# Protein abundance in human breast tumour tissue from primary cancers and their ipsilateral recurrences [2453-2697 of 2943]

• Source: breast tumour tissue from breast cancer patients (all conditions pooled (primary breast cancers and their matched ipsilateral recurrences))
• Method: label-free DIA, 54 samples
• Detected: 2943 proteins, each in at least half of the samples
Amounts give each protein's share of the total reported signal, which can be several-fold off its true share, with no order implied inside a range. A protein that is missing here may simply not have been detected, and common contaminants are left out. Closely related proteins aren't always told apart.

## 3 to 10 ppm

| gene name | description |
| --- | --- |
| AACS | Acetoacetyl-CoA synthetase |
| ABRAXAS2 | BRISC complex subunit Abraxas 2 |
| ACAP2 | Arf-GAP with coiled-coil, ANK repeat and PH domain-containing protein 2 |
| ADA | Adenosine deaminase |
| ADI1 | Acireductone dioxygenase |
| ANK1 | Ankyrin-1 |
| ANK3 | Ankyrin-3 |
| APBB1IP | Amyloid beta A4 precursor protein-binding family B member 1-interacting protein |
| ARAF | Serine/threonine-protein kinase A-Raf |
| ARFGEF3 | Brefeldin A-inhibited guanine nucleotide-exchange protein 3 |
| ARHGAP17 | Rho GTPase-activating protein 17 |
| ARID1A | AT-rich interactive domain-containing protein 1A |
| ARRDC1 | Arrestin domain-containing protein 1 |
| ASH2L | Set1/Ash2 histone methyltransferase complex subunit ASH2 |
| ASNS | Asparagine synthetase [glutamine-hydrolyzing] |
| ATP2A3 | Sarcoplasmic/endoplasmic reticulum calcium ATPase 3 |
| ATP6V1D | V-type proton ATPase subunit D |
| ATP6V1F | V-type proton ATPase subunit F |
| BRIX1 | Ribosome biogenesis protein BRX1 homolog |
| BYSL | Bystin |
| C12orf57 | Protein C10 |
| C19orf25 | UPF0449 protein C19orf25 |
| C1QA | Complement C1q subcomponent subunit A |
| C1QBP | Complement component 1 Q subcomponent-binding protein, mitochondrial |
| CAP2 | Adenylyl cyclase-associated protein 2 |
| CAPN7 | Calpain-7 |
| CASP6 | Caspase-6 |
| CBFB | Core-binding factor subunit beta |
| CCNY | Cyclin-Y |
| CFAP20 | Cilia- and flagella-associated protein 20 |
| CLPX | ATP-dependent clpX-like chaperone, mitochondrial |
| COG5 | Conserved oligomeric Golgi complex subunit 5 |
| COMMD4 | COMM domain-containing protein 4 |
| COPS7B | COP9 signalosome complex subunit 7b |
| CORO2A | Coronin-2A |
| CPM | Carboxypeptidase M |
| CPSF2 | Cleavage and polyadenylation specificity factor subunit 2 |
| CRABP1 | Cellular retinoic acid-binding protein 1 |
| CTBS | Di-N-acetylchitobiase |
| DDX27 | Probable ATP-dependent RNA helicase DDX27 |
| DENND4C | DENN domain-containing protein 4C |
| DGLUCY | D-glutamate cyclase, mitochondrial |
| DHX16 | Pre-mRNA-splicing factor ATP-dependent RNA helicase DHX16 |
| DIDO1 | Death-inducer obliterator 1 |
| DNAAF5 | Dynein axonemal assembly factor 5 |
| DNAJC3 | DnaJ homolog subfamily C member 3 |
| DNAJC7 | DnaJ homolog subfamily C member 7 |
| DOK2 | Docking protein 2 |
| DSG3 | Desmoglein-3 |
| DTYMK | Thymidylate kinase |
| DYNLL2 | Dynein light chain 2, cytoplasmic |
| DYNLT1 | Dynein light chain Tctex-type 1 |
| DYSF | Dysferlin |
| EIF2B1 | Translation initiation factor eIF2B subunit alpha |
| EIF2B2 | Translation initiation factor eIF2B subunit beta |
| EIF3H | Eukaryotic translation initiation factor 3 subunit H |
| ELMO1 | Engulfment and cell motility protein 1 |
| EMC7 | Endoplasmic reticulum membrane protein complex subunit 7 |
| ENDOD1 | Endonuclease domain-containing 1 protein |
| ENY2 | Transcription and mRNA export factor ENY2 |
| ESRP2 | Epithelial splicing regulatory protein 2 |
| EXOC5 | Exocyst complex component 5 |
| EXOC7 | Exocyst complex component 7 |
| F10 | Coagulation factor X |
| FAM177A1 | Protein FAM177A1 |
| FAM83H | Protein FAM83H |
| FBXO22 | F-box only protein 22 |
| FCSK | L-fucose kinase |
| FHOD1 | FH1/FH2 domain-containing protein 1 |
| FKBP5 | Peptidyl-prolyl cis-trans isomerase FKBP5 |
| FNDC1 | Fibronectin type III domain-containing protein 1 |
| GALNT7 | N-acetylgalactosaminyltransferase 7 |
| GATC | Glutamyl-tRNA(Gln) amidotransferase subunit C, mitochondrial |
| GATD1 | Glutamine amidotransferase-like class 1 domain-containing protein 1 |
| GBP2 | Guanylate-binding protein 2 |
| GIMAP1 | GTPase IMAP family member 1 |
| GIT2 | ARF GTPase-activating protein GIT2 |
| GOLGB1 | Golgin subfamily B member 1 |
| GPAA1 | GPI-anchor transamidase component GPAA1 |
| GPC1 | Glypican-1 |
| GPRC5A | Retinoic acid-induced protein 3 |
| GRSF1 | G-rich sequence factor 1 |
| GSK3A | Glycogen synthase kinase-3 alpha |
| GSK3B | Glycogen synthase kinase-3 beta |
| HEATR3 | HEAT repeat-containing protein 3 |
| HINT2 | Adenosine 5'-monophosphoramidase HINT2 |
| HK2 | Hexokinase-2 |
| HK3 | Hexokinase-3 |
| HLA-DQA1 | HLA class II histocompatibility antigen, DQ alpha 1 chain |
| HPCAL1 | Hippocalcin-like protein 1 |
| IFIT5 | Interferon-induced protein with tetratricopeptide repeats 5 |
| ISG20 | Interferon-stimulated gene 20 kDa protein |
| ISY1 | Pre-mRNA-splicing factor ISY1 homolog |
| ITGA1 | Integrin alpha-1 |
| ITGA7 | Integrin alpha-7 |
| KDM3B | Lysine-specific demethylase 3B |
| L2HGDH | L-2-hydroxyglutarate dehydrogenase, mitochondrial |
| LAD1 | Ladinin-1 |
| LANCL2 | LanC-like protein 2 |
| LAS1L | Ribosomal biogenesis protein LAS1L |
| LCP2 | Lymphocyte cytosolic protein 2 |
| LPXN | Leupaxin |
| MAN1B1 | Endoplasmic reticulum mannosyl-oligosaccharide 1,2-alpha-mannosidase |
| MAN2B2 | Epididymis-specific alpha-mannosidase |
| MAP1B | Microtubule-associated protein 1B |
| MCM4 | DNA replication licensing factor MCM4 |
| ME1 | NADP-dependent malic enzyme |
| MIOS | GATOR2 complex protein MIOS |
| MLPH | Melanophilin |
| MOCS3 | Adenylyltransferase and sulfurtransferase MOCS3 |
| MON2 | Protein MON2 homolog |
| MPV17 | Mitochondrial inner membrane protein Mpv17 |
| MRPL19 | Large ribosomal subunit protein bL19m |
| MRPL48 | Large ribosomal subunit protein mL48 |
| MRPL9 | Large ribosomal subunit protein bL9m |
| MRPS27 | Small ribosomal subunit protein mS27 |
| MRPS7 | Small ribosomal subunit protein uS7m |
| MSH2 | DNA mismatch repair protein Msh2 |
| MTA3 | Metastasis-associated protein MTA3 |
| NAA15 | N-alpha-acetyltransferase 15, NatA auxiliary subunit |
| NCK2 | Cytoplasmic protein NCK2 |
| NCKIPSD | NCK-interacting protein with SH3 domain |
| NDUFA7 | NADH dehydrogenase [ubiquinone] 1 alpha subcomplex subunit 7 |
| NDUFAF3 | NADH dehydrogenase [ubiquinone] 1 alpha subcomplex assembly factor 3 |
| NECTIN4 | Nectin-4 |
| NFIC | Nuclear factor 1 C-type |
| NLRP2 | NACHT, LRR and PYD domains-containing protein 2 |
| NLRX1 | NLR family member X1 |
| NMRAL1 | NmrA-like family domain-containing protein 1 |
| NOSIP | Nitric oxide synthase-interacting protein |
| NPC1 | NPC intracellular cholesterol transporter 1 |
| NQO2 | Ribosyldihydronicotinamide dehydrogenase [quinone] |
| NRP1 | Neuropilin-1 |
| NT5C | 5'(3')-deoxyribonucleotidase, cytosolic type |
| NT5DC1 | 5'-nucleotidase domain-containing protein 1 |
| NUDCD1 | NudC domain-containing protein 1 |
| NUDT9 | ADP-ribose pyrophosphatase, mitochondrial |
| NUP50 | Nuclear pore complex protein Nup50 |
| NUP85 | Nuclear pore complex protein Nup85 |
| OCIAD2 | OCIA domain-containing protein 2 |
| OGFR | Opioid growth factor receptor |
| PANK4 | 4'-phosphopantetheine phosphatase |
| PAWR | PRKC apoptosis WT1 regulator protein |
| PDK1 | [Pyruvate dehydrogenase (acetyl-transferring)] kinase isozyme 1, mitochondrial |
| PDK3 | [Pyruvate dehydrogenase (acetyl-transferring)] kinase isozyme 3, mitochondrial |
| PDP1 | [Pyruvate dehydrogenase [acetyl-transferring]]-phosphatase 1, mitochondrial |
| PFDN5 | Prefoldin subunit 5 |
| PIGK | GPI-anchor transamidase |
| PITPNA | Phosphatidylinositol transfer protein alpha isoform |
| PKN1 | Serine/threonine-protein kinase N1 |
| PLAA | Phospholipase A-2-activating protein |
| PLRG1 | Pleiotropic regulator 1 |
| POFUT1 | GDP-fucose protein O-fucosyltransferase 1 |
| POLR2C | DNA-directed RNA polymerase II subunit RPB3 |
| PPM1B | Protein phosphatase 1B |
| PPOX | Protoporphyrinogen oxidase |
| PPP1R8 | Nuclear inhibitor of protein phosphatase 1 |
| PPP4R3A | Serine/threonine-protein phosphatase 4 regulatory subunit 3A |
| PRKAG1 | 5'-AMP-activated protein kinase subunit gamma-1 |
| PRPF4 | U4/U6 small nuclear ribonucleoprotein Prp4 |
| PSIP1 | PC4 and SFRS1-interacting protein |
| PTER | N-acetyltaurine hydrolase |
| PTPN9 | Tyrosine-protein phosphatase non-receptor type 9 |
| RAB27B | Ras-related protein Rab-27B |
| RAVER1 | Ribonucleoprotein PTB-binding 1 |
| RDX | Radixin |
| RELCH | RAB11-binding protein RELCH |
| RFC5 | Replication factor C subunit 5 |
| RIPK1 | Receptor-interacting serine/threonine-protein kinase 1 |
| RPF2 | Ribosome production factor 2 homolog |
| RPL28 | Large ribosomal subunit protein eL28 |
| RRP9 | U3 small nucleolar RNA-interacting protein 2 |
| S100B | Protein S100-B |
| SCFD2 | Sec1 family domain-containing protein 2 |
| SDC1 | Syndecan-1 |
| SDCBP | Syntenin-1 |
| SEC61A1 | Protein transport protein Sec61 subunit alpha isoform 1 |
| SETX | Probable helicase senataxin |
| SF3A2 | Splicing factor 3A subunit 2 |
| SFN | 14-3-3 protein sigma |
| SH3BGRL2 | SH3 domain-binding glutamic acid-rich-like protein 2 |
| SHOC2 | Leucine-rich repeat protein SHOC-2 |
| SIGIRR | Single Ig IL-1-related receptor |
| SIRT3 | NAD-dependent protein deacetylase sirtuin-3, mitochondrial |
| SIRT5 | NAD-dependent protein deacylase sirtuin-5, mitochondrial |
| SKIC8 | Superkiller complex protein 8 |
| SLC27A1 | Long-chain fatty acid transport protein 1 |
| SLC35A4 | SLC35A4 upstream open reading frame protein |
| SLC44A1 | Choline transporter-like protein 1 |
| SLC44A2 | Choline transporter-like protein 2 |
| SMC1A | Structural maintenance of chromosomes protein 1A |
| SNX17 | Sorting nexin-17 |
| SNX8 | Sorting nexin-8 |
| SPINT2 | Kunitz-type protease inhibitor 2 |
| SPRYD4 | SPRY domain-containing protein 4 |
| SPTBN2 | Spectrin beta chain, non-erythrocytic 2 |
| SPTLC2 | Serine palmitoyltransferase 2 |
| SRC | Proto-oncogene tyrosine-protein kinase Src |
| SSRP1 | FACT complex subunit SSRP1 |
| STEAP4 | Metalloreductase STEAP4 |
| STK4 | Serine/threonine-protein kinase 4 |
| STX12 | Syntaxin-12 |
| SUN1 | SUN domain-containing protein 1 |
| SUOX | Sulfite oxidase, mitochondrial |
| SYNE2 | Nesprin-2 |
| TAOK3 | Serine/threonine-protein kinase TAO3 |
| TATDN1 | Deoxyribonuclease TATDN1 |
| TBC1D9B | TBC1 domain family member 9B |
| TBCE | Tubulin-specific chaperone E |
| TECR | Very-long-chain enoyl-CoA reductase |
| THEMIS2 | Protein THEMIS2 |
| TIAL1 | Nucleolysin TIAR |
| TM9SF1 | Transmembrane 9 superfamily member 1 |
| TMED2 | Transmembrane emp24 domain-containing protein 2 |
| TMEM167A | Protein kish-A |
| TMLHE | Trimethyllysine dioxygenase, mitochondrial |
| TNFAIP2 | Tumor necrosis factor alpha-induced protein 2 |
| TNFAIP8 | Tumor necrosis factor alpha-induced protein 8 |
| TOR1B | Torsin-1B |
| TP53RK | EKC/KEOPS complex subunit TP53RK |
| TRIM3 | Tripartite motif-containing protein 3 |
| TRMT10C | tRNA methyltransferase 10 homolog C |
| TRMT5 | tRNA (guanine(37)-N(1))-methyltransferase |
| TSNAX | Translin-associated protein X |
| TTC38 | Tetratricopeptide repeat protein 38 |
| TTK | Dual specificity protein kinase TTK |
| UBE2M | NEDD8-conjugating enzyme Ubc12 |
| UBE4B | Ubiquitin conjugation factor E4 B |
| UBXN7 | UBX domain-containing protein 7 |
| USP15 | Ubiquitin carboxyl-terminal hydrolase 15 |
| USP47 | Ubiquitin carboxyl-terminal hydrolase 47 |
| VAC14 | Protein VAC14 homolog |
| VTI1B | Vesicle transport through interaction with t-SNAREs homolog 1B |
| WASHC4 | WASH complex subunit 4 |
| WBP11 | WW domain-binding protein 11 |
| WDR33 | pre-mRNA 3' end processing protein WDR33 |
| WDR37 | WD repeat-containing protein 37 |
| XIAP | E3 ubiquitin-protein ligase XIAP |
| XPO4 | Exportin-4 |
| YME1L1 | ATP-dependent zinc metalloprotease YME1L1 |
| YTHDC2 | 3'-5' RNA helicase YTHDC2 |
| YTHDF3 | YTH domain-containing family protein 3 |
| ZC3H11A | Zinc finger CCCH domain-containing protein 11A |
| ZC3H15 | Zinc finger CCCH domain-containing protein 15 |
| ZNF638 | Zinc finger protein 638 |